## Cavia porcellus AP1G1 (AP-1 complex subunit gamma)

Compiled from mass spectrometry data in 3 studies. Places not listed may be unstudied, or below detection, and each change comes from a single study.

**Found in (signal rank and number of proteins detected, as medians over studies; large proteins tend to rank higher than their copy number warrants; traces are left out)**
• retina [rank 610 of 6600 (1 study)]
• sclera [rank 670 of 6100 (1 study)]
• choroid [rank 740 of 6700 (1 study)]
• cochlea [rank 900 of 1300 (1 study)]

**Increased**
• aortic constriction plus isoproterenol heart failure vs sham control [left ventricle free wall of guinea pig hearts]: 1.3× (n=4)